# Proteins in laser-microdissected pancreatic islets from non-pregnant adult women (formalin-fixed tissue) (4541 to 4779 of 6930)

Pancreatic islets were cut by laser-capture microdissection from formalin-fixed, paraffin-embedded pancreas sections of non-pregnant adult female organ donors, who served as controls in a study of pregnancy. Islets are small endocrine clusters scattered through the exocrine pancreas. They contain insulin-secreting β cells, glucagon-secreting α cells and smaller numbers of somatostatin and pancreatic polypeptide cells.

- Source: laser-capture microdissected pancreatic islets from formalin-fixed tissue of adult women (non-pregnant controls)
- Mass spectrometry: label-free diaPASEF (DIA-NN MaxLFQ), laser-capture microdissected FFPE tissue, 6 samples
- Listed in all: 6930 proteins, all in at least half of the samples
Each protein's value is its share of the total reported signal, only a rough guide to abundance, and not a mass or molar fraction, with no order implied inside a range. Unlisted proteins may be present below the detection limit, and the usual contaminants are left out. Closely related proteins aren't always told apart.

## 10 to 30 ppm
- AADAC – Arylacetamide deacetylase
- AAMP – Angio-associated migratory cell protein
- ABCC4 – ATP-binding cassette sub-family C member 4
- ABCC9 – ATP-binding cassette sub-family C member 9
- ABHD6 – Monoacylglycerol lipase ABHD6
- ACSS2 – Acetyl-coenzyme A synthetase, cytoplasmic
- ACY1 – Aminoacylase-1
- ADAM9 – Disintegrin and metalloproteinase domain-containing protein 9
- ADGRG1 – Adhesion G-protein coupled receptor G1
- AFG1L – AFG1-like ATPase
- AGPAT3 – 1-acyl-sn-glycerol-3-phosphate acyltransferase gamma
- ANKRD28 – Serine/threonine-protein phosphatase 6 regulatory ankyrin repeat subunit A
- ARMH3 – Armadillo-like helical domain-containing protein 3
- ARRDC1 – Arrestin domain-containing protein 1
- ATL1 – Atlastin-1
- B3GALT6 – Beta-1,3-galactosyltransferase 6
- BAG5 – BAG family molecular chaperone regulator 5
- BASP1 – Brain acid soluble protein 1
- BCAS2 – Pre-mRNA-splicing factor SPF27
- BMERB1 – bMERB domain-containing protein 1
- BRCC3 – Lys-63-specific deubiquitinase BRCC36
- BRD2 – Bromodomain-containing protein 2
- BSN – Protein bassoon
- C1GALT1C1 – C1GALT1-specific chaperone 1
- C4A – Complement C4-A
- C9orf72 – Guanine nucleotide exchange factor C9orf72
- CA1 – Carbonic anhydrase 1
- CACFD1 – Calcium channel flower homolog
- CAMLG – Guided entry of tail-anchored proteins factor CAMLG
- CARMIL1 – F-actin-uncapping protein LRRC16A
- CBX8 – Chromobox protein homolog 8
- CCM2 – Cerebral cavernous malformations 2 protein
- CCZ1B/CCZ1 – Vacuolar fusion protein CCZ1 homolog B
- CD151 – CD151 antigen
- CEP170B – Centrosomal protein of 170 kDa protein B
- CERS5 – Ceramide synthase 5
- CES1 – Liver carboxylesterase 1
- CFB – Complement factor B
- CFH – Complement factor H
- CFL2 – Cofilin-2
- CLCN7 – H(+)/Cl(-) exchange transporter 7
- CMA1 – Chymase
- COA6 – Cytochrome c oxidase assembly factor 6 homolog
- CRADD – Death domain-containing protein CRADD
- CSNK1G3 – Casein kinase I isoform gamma-3
- CXXC1 – CXXC-type zinc finger protein 1
- DACH1 – Dachshund homolog 1
- DAPK1 – Death-associated protein kinase 1
- DCTN6 – Dynactin subunit 6
- DENND11 – DENN domain-containing protein 11
- DHRS13 – Dehydrogenase/reductase SDR family member 13
- DIAPH2 – Protein diaphanous homolog 2
- DLG3 – Disks large homolog 3
- DNAJB12 – DnaJ homolog subfamily B member 12
- DNAJC17 – DnaJ homolog subfamily C member 17
- DNAJC21 – DnaJ homolog subfamily C member 21
- DNAJC6 – Auxilin
- DOCK9 – Dedicator of cytokinesis protein 9
- DROSHA – Ribonuclease 3
- DTNB – Dystrobrevin beta
- EGLN1 – Egl nine homolog 1
- EIF2AK4 – eIF-2-alpha kinase GCN2
- ELF1 – ETS-related transcription factor Elf-1
- ELOA – Elongin-A
- EMC10 – ER membrane protein complex subunit 10
- EML5 – Echinoderm microtubule-associated protein-like 5
- EP400 – E1A-binding protein p400
- ERF – ETS domain-containing transcription factor ERF
- EYA3 – Protein phosphatase EYA3
- FADD – FAS-associated death domain protein
- FAM50A – Protein FAM50A
- FGGY – FGGY carbohydrate kinase domain-containing protein
- FKBP7 – Peptidyl-prolyl cis-trans isomerase FKBP7
- FLYWCH2 – FLYWCH family member 2
- FOXP4 – Forkhead box protein P4
- FRK – Tyrosine-protein kinase FRK
- FURIN – Furin
- GALNT7 – N-acetylgalactosaminyltransferase 7
- GDAP2 – Ganglioside-induced differentiation-associated protein 2
- GDPGP1 – GDP-D-glucose phosphorylase 1
- GNB5 – Guanine nucleotide-binding protein subunit beta-5
- GNL2 – Nucleolar GTP-binding protein 2
- GRB14 – Growth factor receptor-bound protein 14
- GRWD1 – Glutamate-rich WD repeat-containing protein 1
- HDDC3 – Guanosine-3',5'-bis(diphosphate) 3'-pyrophosphohydrolase MESH1
- HGH1 – Protein HGH1 homolog
- HIF1AN – Hypoxia-inducible factor 1-alpha inhibitor
- HPS6 – BLOC-2 complex member HPS6
- HSBP1 – Heat shock factor-binding protein 1
- HSCB – Iron-sulfur cluster co-chaperone protein HscB
- ICAM1 – Intercellular adhesion molecule 1
- IFI35 – Interferon-induced 35 kDa protein
- IFIT3 – Interferon-induced protein with tetratricopeptide repeats 3
- IMPACT – Protein IMPACT
- INTS6 – Integrator complex subunit 6
- IRF2BP2 – Interferon regulatory factor 2-binding protein 2
- ISG15 – Ubiquitin-like protein ISG15
- ISY1 – Pre-mRNA-splicing factor ISY1 homolog
- ITGA2 – Integrin alpha-2
- JMJD7 – Bifunctional peptidase and (3S)-lysyl hydroxylase JMJD7
- KIAA1217 – Sickle tail protein homolog
- KLHL22 – Kelch-like protein 22
- KMT2C – Histone-lysine N-methyltransferase 2C
- MAGI1 – Membrane-associated guanylate kinase, WW and PDZ domain-containing protein 1
- MAP7D2 – MAP7 domain-containing protein 2
- MARCHF6 – E3 ubiquitin-protein ligase MARCHF6
- MATN2 – Matrilin-2
- METTL13 – eEF1A lysine and N-terminal methyltransferase
- METTL3 – N(6)-adenosine-methyltransferase catalytic subunit METTL3
- Mgu – Uroporphyrinogen-III synthase
- MMAA – Methylmalonic aciduria type A protein, mitochondrial
- MMP2 – 72 kDa type IV collagenase
- MPDU1 – Mannose-P-dolichol utilization defect 1 protein
- MRPL35 – Large ribosomal subunit protein bL35m
- MTX3 – Metaxin-3
- MUC1 – Mucin-1
- NAP1L5 – Nucleosome assembly protein 1-like 5
- NDUFAF1 – Complex I intermediate-associated protein 30, mitochondrial
- NEXN – Nexilin
- NKIRAS2 – NF-kappa-B inhibitor-interacting Ras-like protein 2
- NMRAL1 – NmrA-like family domain-containing protein 1
- NOC4L – Nucleolar complex protein 4 homolog
- NOL7 – U3 small nucleolar RNA-associated protein NOL7
- NSUN4 – 5-cytosine rRNA methyltransferase NSUN4
- NTHL1 – Endonuclease III-like protein 1
- NUBP2 – Cytosolic Fe-S cluster assembly factor NUBP2
- NUP50 – Nuclear pore complex protein Nup50
- ORM2 – Alpha-1-acid glycoprotein 2
- PACS2 – Phosphofurin acidic cluster sorting protein 2
- PARP4 – Protein mono-ADP-ribosyltransferase PARP4
- PAXBP1 – PAX3- and PAX7-binding protein 1
- PCMTD1 – Protein-L-isoaspartate O-methyltransferase domain-containing protein 1
- PCNT – Pericentrin
- PDLIM3 – PDZ and LIM domain protein 3
- PEX16 – Peroxisomal membrane protein PEX16
- PGM5 – Phosphoglucomutase-like protein 5
- PHF23 – PHD finger protein 23
- PHRF1 – PHD and RING finger domain-containing protein 1
- PIGT – GPI-anchor transamidase component PIGT
- PIK3R2 – Phosphatidylinositol 3-kinase regulatory subunit beta
- PLCD1 – 1-phosphatidylinositol 4,5-bisphosphate phosphodiesterase delta-1
- PLCL2 – Inactive phospholipase C-like protein 2
- PLEKHA5 – Pleckstrin homology domain-containing family A member 5
- PLEKHG3 – Pleckstrin homology domain-containing family G member 3
- PLEKHM2 – Pleckstrin homology domain-containing family M member 2
- PLOD1 – Procollagen-lysine,2-oxoglutarate 5-dioxygenase 1
- PLPP6 – Polyisoprenoid diphosphate/phosphate phosphohydrolase PLPP6
- PNMA2 – Paraneoplastic antigen Ma2
- POLR2I – DNA-directed RNA polymerase II subunit RPB9
- PPIP5K2 – Inositol hexakisphosphate and diphosphoinositol-pentakisphosphate kinase 2
- PPM1K – Protein phosphatase Mn(2+)-dependent 1K
- PRPF38A – Pre-mRNA-splicing factor 38A
- PRSS3P2 – Putative trypsin-6
- PTPN9 – Tyrosine-protein phosphatase non-receptor type 9
- PWP1 – Periodic tryptophan protein 1 homolog
- PYGL – Glycogen phosphorylase, liver form
- RABGEF1 – Rab5 GDP/GTP exchange factor
- RALGAPA1 – Ral GTPase-activating protein subunit alpha-1
- RAP2C – Ras-related protein Rap-2c
- RASA4B – Ras GTPase-activating protein 4B
- RASD1 – Dexamethasone-induced Ras-related protein 1
- RASSF5 – Ras association domain-containing protein 5
- RBCK1 – RanBP-type and C3HC4-type zinc finger-containing protein 1
- RBM15B – Putative RNA-binding protein 15B
- RBM23 – Probable RNA-binding protein 23
- RBM27 – RNA-binding protein 27
- RBM28 – RNA-binding protein 28
- RBM33 – RNA-binding protein 33
- RBM5 – RNA-binding protein 5
- RBP5 – Retinol-binding protein 5
- RDH10 – Retinol dehydrogenase 10
- REEP4 – Receptor expression-enhancing protein 4
- RETSAT – All-trans-retinol 13,14-reductase
- RFTN1 – Raftlin
- RIGI – Antiviral innate immune response receptor RIG-I
- RINT1 – RAD50-interacting protein 1
- RMC1 – Regulator of MON1-CCZ1 complex
- RMDN2 – Regulator of microtubule dynamics protein 2
- RNF220 – E3 ubiquitin-protein ligase RNF220
- RSBN1 – Lysine-specific demethylase 9
- RSRC2 – Arginine/serine-rich coiled-coil protein 2
- RWDD4 – RWD domain-containing protein 4
- SAMD11 – Sterile alpha motif domain-containing protein 11
- SAP130 – Histone deacetylase complex subunit SAP130
- SCD – Stearoyl-CoA desaturase
- SCYL2 – SCY1-like protein 2
- SDAD1 – Protein SDA1 homolog
- SELENOO – Protein adenylyltransferase SelO, mitochondrial
- SENP3 – Sentrin-specific protease 3
- SEPTIN6 – Septin-6
- SERPINA4 – Kallistatin
- SFXN4 – Sideroflexin-4
- SIRT5 – NAD-dependent protein deacylase sirtuin-5, mitochondrial
- SLC12A2 – Solute carrier family 12 member 2
- SLC25A14 – Brain mitochondrial carrier protein 1
- SLC7A2 – Cationic amino acid transporter 2
- SLC9A6 – Sodium/hydrogen exchanger 6
- SMARCC1 – SWI/SNF complex subunit SMARCC1
- SMARCD1 – SWI/SNF-related matrix-associated actin-dependent regulator of chromatin subfamily D member 1
- SMPD3 – Sphingomyelin phosphodiesterase 3
- SMPDL3B – Acid sphingomyelinase-like phosphodiesterase 3b
- SNX14 – Sorting nexin-14
- SP100 – Nuclear autoantigen Sp-100
- SPOUT1 – 28S rRNA (uridine-N(3))-methyltransferase
- SRCIN1 – SRC kinase signaling inhibitor 1
- ST8SIA3 – Alpha-N-acetylneuraminate alpha-2,8-sialyltransferase ST8SIA3
- SYNJ2 – Synaptojanin-2
- TBC1D1 – TBC1 domain family member 1
- TDRD3 – Tudor domain-containing protein 3
- TEAD1 – Transcriptional enhancer factor TEF-1
- TGFBR3 – Transforming growth factor beta receptor type 3
- THOC5 – THO complex subunit 5
- TMC4 – Voltage-gated chloride channel TMC4
- TMEM87A – Transmembrane protein 87A
- TRAPPC10 – Trafficking protein particle complex subunit 10
- TRIOBP – TRIO and F-actin-binding protein
- TRMT11 – tRNA (guanine(10)-N(2))-methyltransferase TRMT11
- TRUB1 – Pseudouridylate synthase TRUB1
- TTC19 – Tetratricopeptide repeat protein 19, mitochondrial
- TXNDC12 – Thioredoxin domain-containing protein 12
- TXNDC9 – Thioredoxin domain-containing protein 9
- UCK2 – Uridine-cytidine kinase 2
- UTP20 – Small subunit processome component 20 homolog
- VPS13A – Intermembrane lipid transfer protein VPS13A
- VPS26C – Vacuolar protein sorting-associated protein 26C
- WDR33 – pre-mRNA 3' end processing protein WDR33
- WDR45B – WD repeat domain phosphoinositide-interacting protein 3
- YBX3 – Y-box-binding protein 3
- YME1L1 – ATP-dependent zinc metalloprotease YME1L1
- YTHDF2 – YTH domain-containing family protein 2
- ZC3H4 – Zinc finger CCCH domain-containing protein 4
- ZC3H6 – Zinc finger CCCH domain-containing protein 6
- ZC3HC1 – Zinc finger C3HC-type protein 1
- ZDHHC13 – Palmitoyltransferase ZDHHC13
- ZFAND1 – AN1-type zinc finger protein 1
- ZFYVE16 – Zinc finger FYVE domain-containing protein 16
- ZHX1 – Zinc fingers and homeoboxes protein 1
- ZNF189 – Zinc finger protein 189
- ZSWIM8 – Zinc finger SWIM domain-containing protein 8